== RGD1562758 (Glyceraldehyde-3-phosphate dehydrogenase) in Rattus norvegicus ==

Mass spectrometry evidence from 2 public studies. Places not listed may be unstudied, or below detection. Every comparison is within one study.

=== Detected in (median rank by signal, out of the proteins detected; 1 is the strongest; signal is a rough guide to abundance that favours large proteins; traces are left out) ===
neurointermediate lobe of pituitary: #4500 of 7800 (1 study)

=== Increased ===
membrane-enriched fraction of rat L6 myoblast cell line differentiated into myotubes; 3 days of differentiation vs undifferentiated myoblasts: 2.2-fold (n=3)
membrane-enriched fraction of rat L6 myoblast cell line differentiated into myotubes; 7-day myotubes vs undifferentiated myoblasts: 3.8-fold (n=3)